Hydroxyacyl-CoA dehydrogenase trifunctional multienzyme complex subunit alpha (HADHA), Canis lupus

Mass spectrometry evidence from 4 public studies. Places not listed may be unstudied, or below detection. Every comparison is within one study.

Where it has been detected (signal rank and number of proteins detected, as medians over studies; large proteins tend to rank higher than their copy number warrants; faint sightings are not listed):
• MDCK cells (Canis lupus familiaris with Influenza A virus): no. 62 of 1300 (1 study)
• SI-6 cells (Canis lupus familiaris with Influenza A virus): no. 69 of 1300 (1 study)
• endothelial colony-forming cells: no. 480 of 7200 (1 study)
• mammary tumor: no. 1100 of 2000 (1 study)

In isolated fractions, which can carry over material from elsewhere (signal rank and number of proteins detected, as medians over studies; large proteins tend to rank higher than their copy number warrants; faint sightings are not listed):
• jejunum, mucus: no. 150 of 3500 (1 study)
• cecum, mucus: no. 140 of 2700 (1 study)
• ileum, mucus: no. 150 of 3100 (1 study)
• duodenum, mucus: no. 160 of 3300 (1 study)
• distal colon, mucus: no. 190 of 3600 (1 study)
• proximal colon, mucus: no. 200 of 3200 (1 study)